== Rhodotorula toruloides RHTO_02536, Saccharopine dehydrogenase / Homospermidine synthase family protein ==

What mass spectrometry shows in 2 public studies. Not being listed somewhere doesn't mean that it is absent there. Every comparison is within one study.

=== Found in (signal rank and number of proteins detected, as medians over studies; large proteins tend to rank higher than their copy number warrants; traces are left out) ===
cultured cells; #1100 of 2800 (1 study)

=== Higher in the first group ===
Rhodotorula toruloides cells grown on xylose in batch bioreactors | 120 h stationary phase vs 48 h exponential phase | 4.3× (n=3)
Rhodotorula toruloides cells grown on xylose in batch bioreactors | 168 h late stationary phase vs 48 h exponential phase | 4.5× (n=3)

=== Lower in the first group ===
Rhodotorula toruloides CBS 14 cells grown in batch bioreactor cultures under nitrogen limitation | xylose vs glucose as sole carbon source | 2.4× (n=3)